Flo2, Flotillin-2 in Drosophila melanogaster

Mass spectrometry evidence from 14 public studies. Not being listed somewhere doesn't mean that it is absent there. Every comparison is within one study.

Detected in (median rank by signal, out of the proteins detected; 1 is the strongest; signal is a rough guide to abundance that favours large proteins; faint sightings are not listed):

- head | rank 530 of 5300 (3 studies, 520 to 760)
- S2R+ cells | rank 750 of 4200 (1 study)
- prepupa | rank 1600 of 6900 (1 study)
- flight muscle | rank 960 of 2200 (1 study)
- larva | rank 1700 of 5100 (2 studies, 1500 to 1900)
- midgut | rank 1600 of 2400 (1 study)
- testis | rank 2500 of 5700 (1 study)

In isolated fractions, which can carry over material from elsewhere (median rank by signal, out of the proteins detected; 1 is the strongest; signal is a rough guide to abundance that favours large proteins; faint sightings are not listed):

- brain, mitochondria | rank 250 of 2000 (1 study)
- L2-4 cells, final pellet | rank 340 of 3300 (1 study)
- Kc167 cells, nucleus | rank 440 of 3600 (1 study)
- S2 cells, lipid droplets | rank 540 of 4100 (1 study)
- L2-4 cells, membranes | rank 1100 of 3900 (1 study)

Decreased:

- Lsp2 knockdown vs control — Drosophila melanogaster prepupae — 1.6x (n=6)

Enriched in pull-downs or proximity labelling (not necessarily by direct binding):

- dSTING-MiniTurbo pull-down vs EGFP control — streptavidin pull-downs of biotinylated proteins from Drosophila S2 cells — 2.3x (n=6)